NDUFV3 NADH dehydrogenase [ubiquinone] flavoprotein 3, mitochondrial, Homo sapiens (entries 1 to 244 of 489)

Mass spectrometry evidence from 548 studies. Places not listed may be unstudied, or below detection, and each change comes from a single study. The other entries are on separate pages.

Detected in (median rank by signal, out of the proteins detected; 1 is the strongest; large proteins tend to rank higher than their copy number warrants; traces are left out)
interventricular septum [no. 370 of 5400 (1 study)]
heart [no. 530 of 4300 (2 studies, 520 to 540)]
occipital artery [no. 530 of 4200 (1 study)]
temporal artery [no. 620 of 4200 (1 study)]
motor cortex [no. 550 of 3000 (1 study)]
left ventricle myocardium [no. 550 of 2800 (1 study)]
skin-derived mast cells [no. 730 of 4100 (1 study)]
fibroblasts (Homo sapiens with Human betaherpesvirus 5) [no. 970 of 6900 (1 study)]
NCI-H929 cells [no. 1100 of 8500 (1 study)]
AML cells [no. 960 of 5800 (2 studies, 540 to 1400)]
colon organoids [no. 1100 of 7500 (1 study)]
soleus muscle [no. 880 of 4700 (2 studies, 800 to 960)]
heart left ventricle [no. 900 of 4300 (4 studies, 730 to 970)]
proximal tubular epithelial cells [no. 1100 of 6400 (1 study)]
sensorimotor cortex [no. 790 of 3200 (1 study)]
Merkel cell carcinoma xenograft tumor (Homo sapiens with Mus musculus) [no. 1400 of 11000 (1 study)]
HFFF2 cells [no. 1200 of 6700 (1 study)]
A-498 cells [no. 1300 of 7400 (1 study)]
NCI-H2030 cells [no. 1300 of 7900 (1 study)]
MRC-5 cells [no. 1200 of 5900 (1 study)]
JJN-3 cells [no. 1400 of 8400 (1 study)]
MRC-5 cells (Homo sapiens with Simian adenovirus Y25 with Severe acute respiratory syndrome coronavirus 2) [no. 1200 of 5900 (1 study)]
colon goblet cells [no. 1300 of 6800 (1 study)]
muscle-tendon tissue [no. 890 of 3000 (1 study)]
fibroblasts [no. 1400 of 7000 (2 studies, 1000 to 1700)]
pancreatic cancer cell lines [no. 970 of 3500 (1 study)]
bone marrow mesenchymal stem cells [no. 1400 of 7100 (1 study)]
mobilized peripheral blood CD34+ cells [no. 1500 of 8300 (1 study)]
CD34+ hematopoietic stem/progenitor cells [no. 1400 of 7000 (1 study)]
HFFF-TERT fibroblasts (Homo sapiens with human cytomegalovirus) [no. 1400 of 7300 (1 study)]
skeletal muscle fibers [no. 760 of 2100 (6 studies, 570 to 1200)]
LNCaP AI cells [no. 1400 of 6700 (1 study)]
SET-2 cells [no. 1300 of 5900 (1 study)]
giant cell tumor of bone cells [no. 1500 of 7000 (1 study)]
OCI-AML5 cells [no. 1300 of 5900 (1 study)]
GP2d cells [no. 1400 of 6200 (1 study)]
OCI-AML3 cells [no. 1300 of 5200 (2 studies)]
right atrium [no. 1300 of 5200 (2 studies, 890 to 1700)]
middle temporal gyrus [no. 1000 of 3200 (1 study)]
BT-20 cells [no. 1600 of 8100 (1 study)]
leukemic stem/progenitor cells [no. 1600 of 7800 (1 study)]
transplanted colon organoids [no. 1200 of 4700 (1 study)]
myocardium [no. 960 of 2800 (1 study)]
SK-MEL-2 cells [no. 1600 of 8000 (1 study)]
hepatic stellate cells [no. 1500 of 6400 (1 study)]
NB4 cells [no. 1400 of 6000 (1 study)]
prefrontal cortex [no. 1700 of 8500 (1 study)]
SIG-M5 cells [no. 1400 of 5800 (1 study)]
cerebral cortex [no. 1400 of 5500 (4 studies, 1000 to 1900)]
HBEC3-KT cells [no. 1300 of 4600 (1 study)]
osteosarcoma cells [no. 1600 of 7100 (1 study)]
OCI-AML2 cells [no. 1300 of 4400 (2 studies, 820 to 1700)]
osteoblasts [no. 1600 of 7100 (1 study)]
EOL-1 cells [no. 1500 of 5900 (1 study)]
OV231 cells [no. 1600 of 7200 (1 study)]
NCI-H1975 cells [no. 1700 of 7900 (1 study)]
fibroblasts (Homo sapiens with Murine respirovirus) [no. 1700 of 7300 (1 study)]
NUGC-4 cells [no. 940 of 2300 (1 study)]
type 1 skeletal muscle fibers [no. 860 of 1900 (1 study)]
A549 cells (Homo sapiens with Simian adenovirus Y25 with Severe acute respiratory syndrome coronavirus 2) [no. 1600 of 6400 (1 study)]
HFFF2 cells (Homo sapiens with Human betaherpesvirus 5) [no. 1600 of 6800 (1 study)]
left ventricle [no. 1400 of 5000 (5 studies, 280 to 2300)]
HCT-15 cells [no. 1500 of 5900 (2 studies, 600 to 2500)]
bone marrow plasma cells [no. 1300 of 4400 (2 studies, 1100 to 1600)]
HEL92.1.7 cells [no. 1600 of 5800 (1 study)]
peripheral blood AML blasts [no. 1500 of 5500 (1 study)]
retinal pigment epithelium [no. 1700 of 7100 (1 study)]
peripheral blood mononuclear cells [no. 1600 of 6100 (4 studies, 980 to 3500)]
AML blasts [no. 1500 of 5000 (1 study)]
HFF-1 cells (Homo sapiens with Human betaherpesvirus 5) [no. 1500 of 5100 (1 study)]
prostate tumor orthograft (Homo sapiens with Mus musculus) [no. 1100 of 3000 (1 study)]
MKN45 cells [no. 1000 of 2400 (1 study)]
cerebellar cortex [no. 820 of 1500 (1 study)]
HT-1080 cells [no. 1800 of 6900 (2 studies, 1700 to 1900)]
peripheral blood leukemia cells [no. 1600 of 5600 (3 studies, 1400 to 1700)]
hepatocyte-like cells [no. 1200 of 3300 (1 study)]
KG-1 cells [no. 1700 of 6000 (1 study)]
bone marrow mesenchymal stromal cells [no. 1700 of 5800 (1 study)]
head and neck squamous cell carcinoma tumor [no. 2100 of 9200 (1 study)]
skeletal muscle [no. 1100 of 2600 (12 studies, middle half 680 to 1300)]
intestine [no. 1000 of 2200 (1 study)]
SD-1 cells [no. 1700 of 5700 (1 study)]
SW480 cells [no. 1900 of 7500 (4 studies, 1000 to 4500)]
synovial fibroblasts [no. 1400 of 4100 (2 studies, 940 to 1900)]
NALM-6 cells [no. 2000 of 8100 (1 study)]
PSN1 cells [no. 2100 of 8900 (1 study)]
BLM cells [no. 2000 of 7700 (1 study)]
microglia [no. 1900 of 7200 (1 study)]
colorectal adenoma [no. 1600 of 5200 (2 studies, 1400 to 1800)]
monocytes [no. 1300 of 3400 (2 studies, 830 to 1800)]
LS174T cells [no. 1800 of 6000 (1 study)]
THP-1 cells (Homo sapiens with Semliki Forest virus) [no. 1600 of 4900 (1 study)]
MM.1S cells [no. 1800 of 6400 (4 studies, 1500 to 3400)]
type 2 skeletal muscle fibers [no. 1000 of 1900 (1 study)]
Mono-Mac-6 cells [no. 1800 of 6000 (1 study)]
SKM-1 cells [no. 1800 of 6000 (1 study)]
MCF10A cells [no. 2000 of 7200 (5 studies, 1300 to 5100)]
Ishikawa cells [no. 1500 of 3900 (1 study)]
liver sinusoidal endothelial cells [no. 1900 of 6800 (1 study)]
ME-1 cells [no. 1800 of 5800 (1 study)]
cholangiocytes [no. 2000 of 7500 (1 study)]
cardiac organoids [no. 1700 of 5200 (2 studies, 1200 to 2200)]
RC-K8 cells [no. 2100 of 7800 (1 study)]
left atrium [no. 1700 of 5300 (1 study)]
KG-1a cells [no. 1900 of 6000 (1 study)]
breast tumor [no. 1800 of 5800 (2 studies, 1800 to 1900)]
tonsil [no. 1700 of 5000 (1 study)]
SK-MEL-147 cells [no. 2100 of 8000 (1 study)]
cultured adipocytes [no. 1900 of 6000 (1 study)]
Hs 578T cells [no. 1800 of 5600 (2 studies, 1800 to 1900)]
CA1 region of hippocampus [no. 1800 of 5300 (1 study)]
craniopharyngioma [no. 1800 of 5300 (1 study)]
perirhinal cortex [no. 1700 of 4900 (1 study)]
H441 cells [no. 2100 of 7600 (1 study)]
MV4-11 cells [no. 1900 of 6000 (5 studies, 1000 to 4200)]
THP-1 cells [no. 1900 of 6000 (8 studies, middle half 1600 to 2700)]
KBM-7 cells [no. 2100 of 7500 (1 study)]
H4 cells [no. 1800 of 5100 (1 study)]
U251 cells [no. 2000 of 6600 (2 studies, 1500 to 2500)]
liver [no. 1700 of 4800 (7 studies, 980 to 3700)]
subcutaneous adipose tissue [no. 1700 of 4800 (2 studies, 1300 to 2100)]
kidney tubular epithelial cells [no. 2400 of 9200 (1 study)]
cerebral organoids [no. 2100 of 7200 (2 studies, 1900 to 2300)]
iPSC-derived cardiomyocytes [no. 1900 of 6000 (3 studies, 1300 to 2700)]
bone marrow leukemic blasts [no. 1200 of 2200 (1 study)]
KCNR cells [no. 2300 of 8700 (1 study)]
PLB-985 cells [no. 1900 of 5900 (1 study)]
THP-1 macrophages (Homo sapiens with Vaccinia virus) [no. 2100 of 7200 (1 study)]
HFFF-TERT fibroblasts (Homo sapiens with Human betaherpesvirus 5) [no. 2100 of 7000 (2 studies, 1600 to 2600)]
brown adipocytes [no. 1400 of 3100 (1 study)]
LNCaP cells [no. 2000 of 6500 (4 studies, 1100 to 4500)]
MUTZ-3 cells [no. 1600 of 4200 (1 study)]
SaOS-2 cells [no. 1900 of 5400 (2 studies, 890 to 2800)]
OCI-Ly1 cells [no. 2300 of 7900 (1 study)]
ARPE-19 cells [no. 2100 of 6600 (2 studies, 1300 to 2900)]
Kasumi-1 cells [no. 1900 of 5200 (2 studies, 1800 to 2000)]
HaCaT cells (Homo sapiens with Human alphaherpesvirus 1) [no. 2000 of 5800 (1 study)]
T-ALL cells [no. 2200 of 7500 (1 study)]
lung tumor [no. 2100 of 6800 (2 studies, 1800 to 2500)]
hippocampus [no. 1700 of 4200 (3 studies, 1000 to 1700)]
monocyte-derived dendritic cells [no. 1200 of 2100 (1 study)]
SK-N-BE(2) cells [no. 2100 of 6600 (2 studies, 2000 to 2200)]
MM6 cells [no. 2000 of 5900 (1 study)]
skin fibroblasts [no. 2000 of 5700 (3 studies, 630 to 2700)]
UT-7 cells [no. 2000 of 5900 (1 study)]
renal proximal tubular epithelial cells [no. 2300 of 7500 (1 study)]
VCaP cells [no. 2100 of 6300 (2 studies, 2100 to 2200)]
cervical squamous cell carcinoma cells [no. 2100 of 6300 (1 study)]
frontal cortex [no. 1700 of 4100 (3 studies, 1300 to 1900)]
glioblastoma tumor [no. 1500 of 3100 (1 study)]
cultured cancer cells [no. 2500 of 8300 (1 study)]
RS4;11 cells [no. 2100 of 5800 (1 study)]
LPS141 cells [no. 2500 of 8200 (1 study)]
adrenal gland [no. 2100 of 5600 (2 studies, 1900 to 2200)]
SEM cells [no. 2500 of 8100 (1 study)]
renal proximal tubular epithelial cells (Homo sapiens with BK polyomavirus) [no. 2400 of 7500 (1 study)]
VL-17A cells [no. 2200 of 6100 (1 study)]
HCT116 cells [no. 2100 of 5700 (17 studies, middle half 1800 to 2900)]
dermal fibroblasts [no. 2100 of 5300 (6 studies, 1100 to 3600)]
CD34+ bone marrow cells [no. 1800 of 4100 (1 study)]
thoracic aorta [no. 2400 of 6800 (1 study)]
HFE145 cells [no. 1400 of 2400 (1 study)]
HL-60 cells [no. 2100 of 5500 (2 studies, 1200 to 3000)]
pancreatic tumor [no. 2600 of 8200 (2 studies, 2400 to 2900)]
MDA-MB-468 cells [no. 2100 of 5400 (2 studies, 1700 to 2500)]
PL-21 cells [no. 2200 of 5700 (1 study)]
RPTEC/TERT1 cells [no. 1800 of 4000 (1 study)]
A375R cells [no. 2200 of 5600 (1 study)]
hepatocytes [no. 1900 of 4100 (7 studies, 950 to 2100)]
BT12 cells [no. 1400 of 2400 (1 study)]
entorhinal cortex [no. 2000 of 4800 (1 study)]
dorsolateral prefrontal cortex [no. 1600 of 2800 (1 study)]
OVCAR-3 cells [no. 2500 of 7300 (3 studies, 850 to 6900)]
HFFF-TERT fibroblasts [no. 2400 of 6900 (2 studies, 1900 to 2900)]
cytotrophoblast progenitor cells [no. 1600 of 2900 (1 study)]
intestinal organoid monolayers (Homo sapiens with microbial community) [no. 2400 of 6300 (1 study)]
kidney [no. 1400 of 2100 (3 studies, 870 to 2500)]
Expi293F cells [no. 1700 of 3400 (1 study)]
Hs 766T cells [no. 1500 of 2700 (1 study)]
kidney organoids [no. 1800 of 3800 (2 studies, 1600 to 2100)]
bronchial epithelial cells (Homo sapiens with Severe acute respiratory syndrome coronavirus 2) [no. 2200 of 5400 (1 study)]
bronchial epithelial cells [no. 2200 of 5500 (1 study)]
low-density neutrophils [no. 1700 of 3200 (1 study)]
urothelial cells [no. 2600 of 7500 (1 study)]
stem cell-derived islets [no. 2100 of 4700 (1 study)]
right ventricle myocardium [no. 1500 of 2600 (1 study)]
MCF-7 cells [no. 2600 of 7200 (15 studies, middle half 2100 to 4400)]
HFFF-TERT fibroblasts (Homo sapiens with Vaccinia virus) [no. 2500 of 6900 (2 studies, 1900 to 3100)]
bronchial epithelial cells (Homo sapiens with Severe acute respiratory syndrome-related coronavirus) [no. 2200 of 5400 (1 study)]
HEK293 cells [no. 2600 of 7100 (22 studies, middle half 2100 to 3800)]
SK-N-BE(2) cells (Homo sapiens with Human alphaherpesvirus 3) [no. 2300 of 5600 (1 study)]
U-937 cells [no. 2200 of 5100 (2 studies, 1800 to 2500)]
pancreas [no. 1500 of 2600 (3 studies, 1400 to 1700)]
colon [no. 2300 of 5600 (2 studies, 2100 to 2500)]
hTERT RPE-1 cells [no. 1900 of 3800 (1 study)]
colon cancer cells [no. 2400 of 6100 (1 study)]
MNT-1 cells [no. 2300 of 5800 (2 studies, 1700 to 3000)]
ovarian tumor [no. 2600 of 7300 (3 studies, 2200 to 3200)]
iPSC-derived astrocytes (Homo sapiens with JC polyomavirus) [no. 2700 of 7600 (1 study)]
urothelial cells (Homo sapiens with BK polyomavirus) [no. 2700 of 7500 (1 study)]
cerebellum [no. 1800 of 3300 (3 studies, 1000 to 1900)]
Mast97 cells [no. 2900 of 8700 (1 study)]
neural progenitor cells [no. 2700 of 7500 (2 studies, 2100 to 3300)]
exocrine pancreas parenchyma [no. 2400 of 5900 (1 study)]
colorectal tumor [no. 3200 of 10000 (1 study)]
lung [no. 3000 of 8800 (3 studies, 2600 to 3400)]
jejunal enterocytes [no. 2500 of 6200 (1 study)]
PC-3 cells [no. 2800 of 7500 (5 studies, 2500 to 3800)]
LS1034 cells [no. 2800 of 7900 (1 study)]
MIA PaCa-2 cells [no. 2700 of 7000 (3 studies, 2500 to 3600)]
embryonic stem cells [no. 3100 of 9000 (3 studies, 2800 to 5000)]
skin tumor [no. 2600 of 6500 (1 study)]
A549-ACE2 cells (Homo sapiens with Severe acute respiratory syndrome coronavirus 2) [no. 2400 of 5700 (3 studies, 2100 to 3400)]
RPE-1 cells [no. 2200 of 4600 (1 study)]
A549-ACE2 cells [no. 2500 of 5700 (3 studies, 2200 to 3400)]
monocyte-derived macrophages [no. 2600 of 6200 (2 studies, 2500 to 2600)]
AMO-1 cells [no. 2400 of 5300 (1 study)]
DLD-1 cells [no. 3100 of 8900 (3 studies, 3000 to 5800)]
iPSC-derived cardiac cells [no. 2700 of 6800 (1 study)]
hepatocyte spheroids [no. 1900 of 3200 (3 studies, 1800 to 2100)]
lung adenocarcinoma cells [no. 2800 of 7100 (2 studies, 550 to 5000)]
platelets [no. 2000 of 3600 (2 studies, 1800 to 2200)]
premotor cortex [no. 2000 of 3700 (1 study)]
K562 cells [no. 2600 of 6000 (12 studies, middle half 2000 to 3700)]
EBC-1 cells [no. 2800 of 7100 (1 study)]
visceral adipose tissue [no. 1700 of 2500 (1 study)]
ML-2 cells [no. 2600 of 5800 (1 study)]
kidney tubulointerstitium [no. 2800 of 6800 (1 study)]
MAST109 cells [no. 3200 of 8700 (1 study)]
BJ-5ta cells [no. 2700 of 6400 (1 study)]
enteroids [no. 2700 of 6300 (1 study)]
T-REx-293 cells [no. 3200 of 8900 (1 study)]
bone marrow stromal stem cells [no. 2100 of 3700 (1 study)]
A431 cells [no. 3100 of 8000 (2 studies, 2500 to 3600)]
KM12 cells [no. 2800 of 6700 (1 study)]
cardiac microtissue [no. 2000 of 3300 (1 study)]
MOLM-13 cells [no. 3000 of 7600 (2 studies, 1500 to 4600)]
bronchoalveolar lavage fluid [no. 2400 of 4600 (1 study)]
iPSC-derived macrophages [no. 1900 of 3000 (1 study)]
hippocampal graft (Homo sapiens with Mus musculus) [no. 3100 of 7600 (1 study)]
myotubes [no. 1800 of 2500 (1 study)]
adipose tissue mast cells [no. 1900 of 3000 (1 study)]
skin mast cells [no. 1900 of 2900 (1 study)]
cortical organoids [no. 2700 of 6100 (1 study)]